## SLC12A2 (Uncharacterized protein), Gallus gallus

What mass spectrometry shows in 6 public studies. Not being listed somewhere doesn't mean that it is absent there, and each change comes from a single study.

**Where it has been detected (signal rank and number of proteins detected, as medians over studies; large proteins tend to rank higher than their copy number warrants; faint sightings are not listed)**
- bursa of Fabricius (Gallus gallus with Reticuloendotheliosis virus)  no. 1400 of 5600 (1 study)
- DT40 cells  no. 1800 of 6100 (1 study)
- chondrogenic micromass culture  no. 2300 of 5900 (1 study)
- brain  no. 3300 of 6300 (1 study)
- midbrain  no. 4000 of 5800 (1 study)

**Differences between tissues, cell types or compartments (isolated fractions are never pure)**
- Gallus gallus embryo cells; migrasomes (collagen) vs cell body: 1.6× higher (n=3)
- Gallus gallus embryo cells; migrasomes (trypsin) vs cell body: 1.4× higher (n=2)